**Clostridioides difficile pyrH (Uridylate kinase)**

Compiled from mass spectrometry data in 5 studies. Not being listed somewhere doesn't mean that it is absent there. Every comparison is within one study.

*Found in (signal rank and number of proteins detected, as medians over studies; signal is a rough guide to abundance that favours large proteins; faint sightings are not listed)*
  cultured cells (Clostridioides difficile with Agathobacter rectalis) | no. 330 of 1700 (1 study)
  cultured cells | no. 390 of 1600 (3 studies, 250 to 580)
  spores | no. 560 of 1100 (1 study)

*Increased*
  co-culture with Bifidobacterium longum (separated by transwell membrane, 10 h) vs monoculture [Clostridioides difficile ATCC 9689 cells grown in RCM medium in a transwell bottom chamber]: 1.5x (n=4)
  co-culture with Agathobacter rectalis vs mono-culture [Clostridioides difficile 630 grown anaerobically in mGAM medium]: 1.9x (n=4)